## YES1 – Tyrosine-protein kinase, Bos taurus

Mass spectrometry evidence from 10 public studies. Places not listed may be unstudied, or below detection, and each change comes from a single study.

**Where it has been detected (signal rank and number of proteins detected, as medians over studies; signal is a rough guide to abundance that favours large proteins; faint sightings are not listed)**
* myoblasts; #860 of 4800 (1 study)
* granulosa cells; #1100 of 4100 (1 study)
* milk somatic cells; #670 of 1500 (1 study)
* blastocyst; #990 of 2300 (1 study)
* MDBK cells; #1400 of 3100 (1 study)
* MDBK cells (Bos taurus with Caprine alphaherpesvirus 1); #1400 of 3100 (1 study)
* rumen epithelium; #1600 of 3000 (1 study)
* testis; #2400 of 4400 (1 study)
* kidney; #3500 of 5200 (1 study)

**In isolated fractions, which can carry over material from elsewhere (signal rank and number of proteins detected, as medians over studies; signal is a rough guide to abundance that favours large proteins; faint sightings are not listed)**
* uterine fluid, extracellular vesicles; #310 of 2100 (1 study)
* seminal plasma, extracellular vesicles; #280 of 1800 (1 study)